PC 15:0_22:4

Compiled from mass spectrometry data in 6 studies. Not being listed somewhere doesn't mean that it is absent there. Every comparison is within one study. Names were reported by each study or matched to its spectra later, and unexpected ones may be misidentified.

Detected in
• dedifferentiated liposarcoma cells (Homo sapiens)	1 study
• superior frontal grey matter (Homo sapiens)	1 study
• superior frontal white matter (Homo sapiens)	1 study
• superior parietal grey matter (Homo sapiens)	1 study
• superior parietal white matter (Homo sapiens)	1 study
• U2OS cells (Homo sapiens)	1 study
• MCF-7 cells (Homo sapiens)	1 study
• MIA PaCa-2 cells (Homo sapiens)	1 study
• liver (Mus musculus)	1 study